## Mus musculus Ywhah 14-3-3 protein eta (entries 1 to 290 of 580)

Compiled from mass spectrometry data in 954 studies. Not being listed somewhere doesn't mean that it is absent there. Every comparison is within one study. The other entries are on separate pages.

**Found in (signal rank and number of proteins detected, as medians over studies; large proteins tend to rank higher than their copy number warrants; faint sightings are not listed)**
- GT1-7 cells | no. 16 of 3700 (1 study)
- spinal cord macrophages | no. 49 of 8400 (1 study)
- granulosa cells | no. 31 of 3200 (1 study)
- cultured hippocampal neurons | no. 38 of 4400 (1 study)
- midbrain | no. 57 of 5100 (1 study)
- frontal cortex | no. 56 of 4200 (3 studies, 42 to 150)
- olfactory bulb | no. 53 of 3600 (3 studies, 17 to 120)
- ileum (Mus musculus with Schistosoma mansoni) | no. 30 of 1100 (1 study)
- forebrain excitatory neurons | no. 64 of 4700 (1 study)
- microglia | no. 78 of 5600 (10 studies, middle half 62 to 140)
- cerebellum | no. 65 of 3500 (12 studies, middle half 50 to 130)
- peripheral nerve | no. 60 of 2900 (1 study)
- primary neurons | no. 80 of 5000 (2 studies, 64 to 95)
- intestinal smooth muscle | no. 36 of 960 (1 study)
- intestinal dendritic cells | no. 28 of 580 (1 study)
- blood myeloid cells | no. 99 of 6000 (1 study)
- circle of Willis | no. 81 of 4000 (1 study)
- pancreatic cancer organoids | no. 93 of 5100 (1 study)
- hippocampal CA pyramidal cell layer | no. 89 of 3800 (1 study)
- Paneth cells | no. 110 of 4600 (1 study)
- peritoneal mast cells | no. 110 of 4700 (1 study)
- cortical GFP-negative cells | no. 100 of 3900 (2 studies, 95 to 120)
- cultured microglia | no. 140 of 7000 (1 study)
- MutuDC cells | no. 140 of 6400 (1 study)
- abscess interface (Mus musculus with Staphylococcus aureus) | no. 81 of 2200 (1 study)
- Hoxb8-derived macrophages | no. 120 of 5100 (2 studies, 98 to 150)
- Paneth cells (Mus musculus with Salmonella enterica) | no. 120 of 4600 (1 study)
- dorsal root ganglion | no. 160 of 7900 (3 studies, 87 to 190)
- hippocampal graft (Homo sapiens with Mus musculus) | no. 160 of 7600 (1 study)
- motor cortex | no. 83 of 2100 (1 study)
- cortical cultures (Mus musculus with Human alphaherpesvirus 1) | no. 120 of 4100 (1 study)
- lung adenocarcinoma cells | no. 140 of 5500 (1 study)
- brainstem | no. 130 of 5000 (2 studies, 81 to 190)
- dentate gyrus granule cell layer | no. 120 of 3700 (1 study)
- hippocampus | no. 120 of 4000 (48 studies, middle half 82 to 180)
- CGR8 cells | no. 150 of 6000 (1 study)
- striatum | no. 130 of 4700 (11 studies, middle half 58 to 160)
- cardiac outflow tract | no. 160 of 6200 (1 study)
- cerebral cortex | no. 140 of 4500 (15 studies, middle half 92 to 240)
- cortex | no. 120 of 3400 (4 studies, 65 to 580)
- neuroblastoma tumor | no. 190 of 8200 (2 studies, 180 to 200)
- cortico-hippocampal neurons | no. 130 of 3800 (1 study)
- bone marrow-derived macrophages (Mus musculus with Mycobacterium avium) | no. 110 of 2100 (1 study)
- hematopoietic progenitor cells | no. 190 of 6600 (1 study)
- thymus | no. 210 of 7800 (3 studies, 140 to 230)
- thalamus | no. 170 of 5200 (2 studies, 150 to 190)
- prefrontal cortex | no. 180 of 5600 (4 studies, 99 to 280)
- colon (Mus musculus with Citrobacter rodentium) | no. 170 of 4700 (1 study)
- brain | no. 160 of 4400 (48 studies, middle half 130 to 270)
- spinal cord | no. 140 of 3300 (6 studies, 100 to 460)
- kidney medullary cells | no. 170 of 4200 (1 study)
- Purkinje cells | no. 130 of 2600 (1 study)
- RAW264.7 cells (Mus musculus with Streptococcus suis) | no. 140 of 2800 (1 study)
- immortalized bone marrow-derived macrophages | no. 180 of 4400 (5 studies, 140 to 1700)
- blood basophils | no. 170 of 3700 (1 study)
- kidney abscess (Mus musculus with Staphylococcus aureus) | no. 130 of 2100 (1 study)
- tenocytes | no. 220 of 6200 (1 study)
- cortical cultures | no. 140 of 2700 (2 studies, 120 to 160)
- suprachiasmatic nucleus | no. 110 of 1500 (1 study)
- gonadal white adipocytes | no. 250 of 7600 (1 study)
- hippocampal neurons | no. 250 of 7300 (2 studies, 85 to 410)
- cortical neurons | no. 200 of 4900 (9 studies, middle half 140 to 230)
- small cell lung cancer cells | no. 220 of 5700 (1 study)
- calvarial osteoblasts | no. 210 of 4800 (1 study)
- pluripotent stem cells | no. 250 of 7000 (1 study)
- macrophages | no. 230 of 5500 (2 studies, 210 to 240)
- cortical neurons (Mus musculus with West Nile virus) | no. 210 of 4800 (1 study)
- sciatic nerve | no. 230 of 5500 (6 studies, 110 to 550)
- bone marrow-derived macrophages | no. 180 of 3600 (13 studies, middle half 120 to 270)
- large intestine | no. 270 of 7300 (1 study)
- peritoneal exudate cells | no. 220 of 4700 (1 study)
- hepatoma cells | no. 300 of 8600 (1 study)
- brain interstitial fluid | no. 72 of 510 (1 study)
- CD4+ T cells | no. 250 of 6100 (9 studies, middle half 200 to 320)
- corpus callosum | no. 230 of 5100 (2 studies, 130 to 330)
- renal proximal tubule cells | no. 150 of 2000 (1 study)
- ventral tegmental area | no. 190 of 3200 (1 study)
- glomerular endothelial cells | no. 210 of 4000 (1 study)
- cortical thymic epithelial cells | no. 180 of 2900 (1 study)
- LM3 cells | no. 260 of 5800 (1 study)
- spleen T cells | no. 190 of 3300 (1 study)
- activated splenocytes | no. 240 of 5000 (1 study)
- lens fiber cells | no. 170 of 2300 (1 study)
- glomeruli | no. 340 of 9700 (1 study)
- ML-1 cells | no. 290 of 7000 (1 study)
- immortalized macrophages | no. 210 of 3400 (2 studies, 38 to 380)
- intestinal villus | no. 110 of 1000 (1 study)
- bone marrow monocytes | no. 230 of 4100 (1 study)
- pancreatic cancer cells | no. 310 of 7100 (1 study)
- inhibitory forebrain neurons | no. 230 of 3800 (1 study)
- Hoxb8-derived neutrophils | no. 230 of 3900 (1 study)
- embryo head | no. 320 of 7400 (1 study)
- posterior presomitic mesoderm | no. 330 of 7400 (1 study)
- forebrain | no. 260 of 4700 (2 studies, 120 to 400)
- orthotopic ovarian tumor | no. 120 of 930 (1 study)
- reticulocytes | no. 170 of 2000 (1 study)
- MPC3 cells | no. 200 of 2500 (1 study)
- preMegE bone marrow progenitors | no. 260 of 4200 (1 study)
- bone marrow | no. 270 of 4400 (4 studies, 200 to 1300)
- dentate gyrus | no. 250 of 3800 (2 studies, 210 to 280)
- CD8+ T cells | no. 320 of 6500 (15 studies, middle half 260 to 540)
- cytotoxic T cells | no. 320 of 6600 (5 studies, 230 to 410)
- podocytes | no. 300 of 5500 (2 studies, 250 to 340)
- pre-B cells | no. 220 of 3000 (2 studies, 100 to 340)
- γδT17 cells | no. 320 of 6100 (1 study)
- spleen | no. 320 of 6100 (13 studies, middle half 170 to 460)
- germinal vesicle oocytes | no. 250 of 3800 (2 studies, 180 to 320)
- leukemia stem cells | no. 320 of 6100 (2 studies, 300 to 340)
- alveolar macrophages | no. 260 of 4000 (1 study)
- embryonic cerebral cortex | no. 320 of 6200 (2 studies, 200 to 450)
- mixed forebrain culture | no. 240 of 3300 (1 study)
- intestinal epithelial cells | no. 350 of 7300 (1 study)
- iKras PDAC cells | no. 300 of 5100 (1 study)
- embryo | no. 310 of 5400 (2 studies, 250 to 380)
- activated T cells | no. 200 of 2300 (1 study)
- small intestine | no. 340 of 6000 (2 studies, 260 to 410)
- colonic mucus | no. 170 of 1500 (1 study)
- medial prefrontal cortex | no. 220 of 2400 (1 study)
- ovary | no. 360 of 6900 (2 studies, 270 to 460)
- monocytic MDSCs | no. 190 of 1900 (1 study)
- osteoclasts | no. 260 of 3400 (1 study)
- hypothalamus | no. 280 of 3900 (9 studies, middle half 150 to 280)
- CLU177 cells | no. 280 of 4100 (1 study)
- middle cerebral artery | no. 150 of 1100 (1 study)
- splenic red pulp macrophages | no. 360 of 6400 (1 study)
- medial forebrain bundle | no. 170 of 1500 (1 study)
- C2C12 cells | no. 350 of 6100 (2 studies, 290 to 410)
- C2C12 myoblasts | no. 190 of 1700 (1 study)
- hippocampal slice culture | no. 190 of 1800 (1 study)
- anterior presomitic mesoderm | no. 390 of 7500 (1 study)
- AML12 cells | no. 290 of 4100 (3 studies, 210 to 360)
- mast cells | no. 370 of 6600 (1 study)
- natural killer cells | no. 310 of 4600 (2 studies, 250 to 370)
- preCFU-E bone marrow progenitors | no. 310 of 4400 (1 study)
- Neuro-2a cells | no. 340 of 5200 (4 studies, 250 to 520)
- lung | no. 330 of 5000 (22 studies, middle half 230 to 480)
- liver sinusoidal endothelial cells | no. 380 of 6500 (1 study)
- bone marrow-derived dendritic cells | no. 250 of 2900 (2 studies, 120 to 380)
- back skin | no. 280 of 3600 (1 study)
- ventral mesencephalon | no. 180 of 1500 (1 study)
- head | no. 360 of 5800 (1 study)
- somites | no. 410 of 7500 (1 study)
- late 2-cell embryo | no. 340 of 5200 (2 studies, 300 to 390)
- morula | no. 230 of 2400 (4 studies, 69 to 460)
- lung neutrophils | no. 300 of 4000 (2 studies, 180 to 420)
- mIMCD-3 cells | no. 340 of 5100 (2 studies, 320 to 360)
- retinal progenitor cells | no. 330 of 4700 (1 study)
- caudate putamen | no. 190 of 1500 (1 study)
- right atrium | no. 370 of 5500 (2 studies, 360 to 370)
- kidney glomerulus | no. 460 of 8800 (1 study)
- cancer-associated fibroblasts | no. 370 of 5500 (1 study)
- bone marrow neutrophils | no. 320 of 4000 (3 studies, 280 to 560)
- nucleus accumbens | no. 210 of 1700 (4 studies, 170 to 470)
- late 1-cell embryo | no. 370 of 5200 (2 studies, 310 to 420)
- lung fibroblasts | no. 430 of 7100 (1 study)
- NIH-3T3 cells | no. 330 of 4300 (9 studies, middle half 320 to 350)
- fetal liver HSPCs | no. 310 of 3800 (1 study)
- bone marrow pro/pre-B cells | no. 330 of 4200 (1 study)
- paw skin | no. 430 of 6900 (2 studies, 410 to 450)
- MEF cells | no. 370 of 5100 (1 study)
- marginal zone B cells | no. 370 of 4900 (1 study)
- peritoneal macrophages | no. 440 of 6800 (1 study)
- splenic marginal zone B cells | no. 380 of 4900 (1 study)
- gonadal adipose tissue | no. 430 of 6400 (1 study)
- left atrium | no. 390 of 5300 (2 studies)
- blood progenitor cells | no. 490 of 8300 (1 study)
- stomach | no. 480 of 7700 (3 studies, 79 to 1300)
- pancreatic islets | no. 400 of 5500 (7 studies, 310 to 880)
- nucleus pulposus | no. 360 of 4300 (1 study)
- bone marrow stromal cells | no. 160 of 800 (1 study)
- embryonic fibroblasts | no. 390 of 4800 (26 studies, middle half 270 to 520)
- cecum | no. 360 of 4200 (1 study)
- T-cell blasts | no. 360 of 4100 (1 study)
- dorsal root ganglion macrophages | no. 240 of 1900 (1 study)
- BV-2 cells | no. 440 of 6000 (5 studies, 350 to 960)
- testis | no. 410 of 5200 (9 studies, middle half 320 to 500)
- mesangial cells | no. 340 of 3500 (1 study)
- 4-cell embryo | no. 240 of 1700 (4 studies, 170 to 360)
- cochlea | no. 210 of 1300 (1 study)
- neural stem cells | no. 350 of 3600 (4 studies, 190 to 730)
- 2-cell embryo | no. 250 of 1800 (2 studies, 210 to 290)
- visceral adipose tissue | no. 460 of 6300 (2 studies, 340 to 590)
- glomerulus | no. 380 of 4200 (5 studies, 340 to 640)
- embryonic stem cells | no. 410 of 5000 (25 studies, middle half 330 to 680)
- neural progenitor cells | no. 280 of 2400 (3 studies, 200 to 300)
- 3T3-L1 adipocytes | no. 320 of 3000 (1 study)
- splenic CD4+ T cells | no. 240 of 1700 (1 study)
- Hoxb8 progenitor cells | no. 410 of 4800 (1 study)
- pericytes | no. 430 of 5000 (1 study)
- gastruloids | no. 430 of 5000 (1 study)
- metaphase II oocytes | no. 250 of 1600 (1 study)
- distal colon | no. 470 of 6000 (1 study)
- colon | no. 360 of 3400 (11 studies, middle half 340 to 400)
- 1-cell embryo | no. 280 of 2000 (2 studies, 210 to 350)
- prostate | no. 350 of 3100 (2 studies, 340 to 350)
- back skin dermis | no. 270 of 1900 (1 study)
- oocytes | no. 280 of 2000 (8 studies, middle half 220 to 340)
- 8-cell embryo | no. 280 of 1900 (4 studies, 160 to 430)
- ear dermis | no. 280 of 2000 (1 study)
- thoracic aorta | no. 430 of 4400 (2 studies, 280 to 580)
- Hepa 1-6 cells | no. 510 of 6100 (2 studies, 450 to 560)
- RAW264.7 cells | no. 400 of 3800 (6 studies, 340 to 510)
- lymph node T cells | no. 550 of 7000 (1 study)
- BMA3.1A7 cells | no. 500 of 5500 (1 study)
- bone marrow-derived dendritic cells (Mus musculus with Murine coronavirus) | no. 340 of 2600 (1 study)
- aorta | no. 350 of 2800 (6 studies, 140 to 1000)
- cortical astrocytes | no. 420 of 3900 (2 studies, 160 to 680)
- bronchoalveolar lavage fluid | no. 220 of 1100 (3 studies, 170 to 470)
- intestinal crypt (Paneth cell-enriched) | no. 210 of 1000 (1 study)
- fibroblasts | no. 540 of 6400 (2 studies, 320 to 760)
- intestinal organoids | no. 460 of 4600 (3 studies, 310 to 820)
- MII oocytes | no. 420 of 3800 (4 studies, 41 to 440)
- subcutaneous white adipose tissue | no. 540 of 6100 (3 studies, 420 to 640)
- forepaw | no. 410 of 3500 (1 study)
- bEnd.3 cells | no. 520 of 5300 (2 studies, 180 to 850)
- reprogrammed hepatocytes | no. 440 of 3800 (1 study)
- small mesenteric artery | no. 230 of 1100 (1 study)
- forearm bone | no. 570 of 6400 (1 study)
- brain endothelial cells | no. 400 of 3100 (7 studies, 25 to 750)
- J774A.1 cells | no. 560 of 5900 (1 study)
- RIL-175 cells | no. 320 of 1900 (1 study)
- liver endothelial cells | no. 460 of 4100 (1 study)
- preosteoclasts | no. 550 of 5600 (1 study)
- colon enterocytes | no. 290 of 1500 (1 study)
- neural retina | no. 580 of 6200 (2 studies, 570 to 590)
- NCU10K cells | no. 440 of 3600 (1 study)
- CT26 cells | no. 340 of 2100 (1 study)
- colon absorptive progenitor cells | no. 300 of 1600 (1 study)
- colon crypt stem cells | no. 300 of 1600 (1 study)
- pelvis | no. 590 of 6100 (1 study)
- left ventricle | no. 520 of 4700 (6 studies, 300 to 750)
- small intestine epithelium | no. 500 of 4200 (2 studies, 400 to 600)
- calvaria | no. 520 of 4600 (1 study)
- Th17 cells | no. 520 of 4600 (2 studies, 350 to 690)
- LLC cells | no. 570 of 5500 (1 study)
- skin | no. 400 of 2600 (4 studies, 120 to 1100)
- mammary tumor cells | no. 410 of 2800 (2 studies, 300 to 510)
- subcutaneous adipose tissue | no. 620 of 6200 (2 studies, 430 to 800)
- proximal colon | no. 600 of 5900 (1 study)
- NSC-34 cells | no. 630 of 6300 (1 study)
- intestine | no. 610 of 6000 (4 studies, 120 to 1600)
- epididymal white adipose tissue | no. 550 of 4800 (5 studies, 540 to 670)
- spleen B cells | no. 610 of 5900 (2 studies, 480 to 740)
- intestinal crypts | no. 490 of 3800 (2 studies, 490 to 500)
- synovial fluid | no. 360 of 2000 (1 study)
- cortical projection neurons | no. 310 of 1400 (1 study)
- activated B cells | no. 720 of 7800 (2 studies, 650 to 790)
- tail tendon | no. 400 of 2300 (1 study)
- sublingual gland | no. 510 of 3900 (1 study)
- hematopoietic stem cells | no. 320 of 1500 (3 studies, 150 to 380)
- Pfa1 cells | no. 530 of 4100 (1 study)
- B16 cells | no. 630 of 5600 (1 study)
- lung tumor-derived cells | no. 360 of 1800 (1 study)
- retina | no. 470 of 3100 (15 studies, middle half 320 to 550)
- LSK hematopoietic stem and progenitor cells | no. 330 of 1500 (1 study)
- Hoxb8-FL cells | no. 440 of 2600 (1 study)
- right ventricle | no. 590 of 4800 (4 studies, 430 to 620)
- pancreatic epithelial cells | no. 630 of 5400 (1 study)
- B16-F10 cells | no. 750 of 7400 (1 study)
- B cells | no. 680 of 6000 (3 studies, 360 to 1400)
- C2C12 myotubes | no. 540 of 3700 (4 studies, 180 to 1100)
- colon epithelial cells | no. 600 of 4700 (5 studies, 100 to 800)
- colon tuft cells | no. 250 of 830 (1 study)
- spinal cord neural stem cells | no. 660 of 5400 (1 study)
- neocortex | no. 650 of 5100 (1 study)
- myeloid-derived suppressor cells | no. 170 of 340 (1 study)
- induced regulatory T cells | no. 560 of 3800 (1 study)
- astrocytes | no. 770 of 6800 (2 studies, 490 to 1100)
- pancreas | no. 660 of 4800 (4 studies, 250 to 1100)
- diaphragm | no. 740 of 6100 (1 study)
- blastocyst | no. 620 of 4200 (5 studies, 320 to 900)
- Th2 cells | no. 810 of 7200 (2 studies, 310 to 1300)
- naive CD8+ T cells | no. 670 of 4700 (2 studies, 430 to 900)
- KP-1 cells | no. 590 of 3600 (1 study)
- muscle-tendon junction | no. 580 of 3400 (1 study)
- skin fibroblasts | no. 730 of 5400 (1 study)
- femur | no. 600 of 3700 (2 studies, 540 to 670)
- bone marrow myeloid cells | no. 170 of 300 (1 study)
- Pfa1 embryonic fibroblasts | no. 430 of 1900 (1 study)
- heart left ventricle | no. 530 of 2900 (7 studies, 200 to 800)
- primary myoblasts | no. 710 of 5000 (2 studies, 700 to 720)
- muscle satellite cells | no. 520 of 2700 (1 study)
- submandibular gland | no. 630 of 3900 (1 study)
- mini-oocytes | no. 790 of 6000 (1 study)
- full-grown oocytes | no. 580 of 3200 (2 studies, 410 to 740)
- colon secretory progenitor cells | no. 350 of 1100 (1 study)
- adipose tissue | no. 840 of 6500 (1 study)
- heart | no. 610 of 3500 (32 studies, middle half 500 to 810)
- E0771 cells | no. 810 of 6000 (1 study)
- Ba/F3 cells | no. 740 of 4900 (3 studies, 210 to 1000)